Cricetulus griseus Cell division cycle associated 3 (Cdca3)

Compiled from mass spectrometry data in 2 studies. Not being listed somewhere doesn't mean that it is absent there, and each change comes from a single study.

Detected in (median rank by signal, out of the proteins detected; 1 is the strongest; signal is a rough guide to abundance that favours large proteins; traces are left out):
  CHO-K1 cells — rank 3100 of 5500 (1 study)
  CHO-K1GS cells — rank 3000 of 4700 (1 study)

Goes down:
  stationary phase (168 h) vs exponential growth phase (96 h) — non-antibody-producing CHO-K1GS cells grown in shake-flask culture — 3-fold (n=4)